# Citric acid cycle intermediates in gastrocnemius of mdx versus C57BL/10 mice after exhaustive treadmill running

Dystrophin-deficient mdx mice and C57BL/10 controls each ran one bout on a treadmill, with the speed raised every minute until exhaustion. They were euthanized immediately afterwards and the gastrocnemius was snap frozen. Lactate and citric acid cycle intermediates were measured by targeted GC-MS. Losing dystrophin also displaces nNOS from the muscle membrane, and this is thought to cause functional ischemia in working dystrophic muscle.

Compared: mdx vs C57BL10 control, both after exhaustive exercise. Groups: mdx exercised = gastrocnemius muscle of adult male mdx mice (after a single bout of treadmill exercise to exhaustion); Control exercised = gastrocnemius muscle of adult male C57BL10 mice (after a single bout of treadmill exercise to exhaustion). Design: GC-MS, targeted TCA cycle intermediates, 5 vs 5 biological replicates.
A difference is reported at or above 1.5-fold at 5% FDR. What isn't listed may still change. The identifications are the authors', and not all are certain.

Of 10 compounds compared, 1 was higher and none lower in “mdx exercised” than in “Control exercised”.

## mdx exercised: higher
Succinic acid  2.3-fold, 5/5 agree

Succinate differs, and it is higher in mdx muscle (about 2.3-fold). Succinate builds up when oxygen is limited, which fits the proposed exercise-induced ischemia in dystrophic muscle. It also rises quickly if tissue sits unfrozen after death, so harvest timing can add to the difference.